Title: dbp6 (ATP-dependent RNA helicase dbp6) in Schizosaccharomyces pombe

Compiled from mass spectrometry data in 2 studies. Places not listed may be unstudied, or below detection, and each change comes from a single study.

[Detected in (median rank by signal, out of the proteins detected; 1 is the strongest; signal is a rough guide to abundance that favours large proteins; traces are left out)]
- cultured cells	no. 1700 of 3600 (1 study)

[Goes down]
- phosphate-free medium for 4 h vs before starvation [Schizosaccharomyces pombe whole-cell lysates]: 1.5x
- phosphate-free medium for 8 h vs before starvation [Schizosaccharomyces pombe whole-cell lysates]: 2.1x
- phosphate-free medium for 12 h vs before starvation [Schizosaccharomyces pombe whole-cell lysates]: 2.2x
- phosphate-free medium for 24 h vs before starvation [Schizosaccharomyces pombe whole-cell lysates]: 2.2x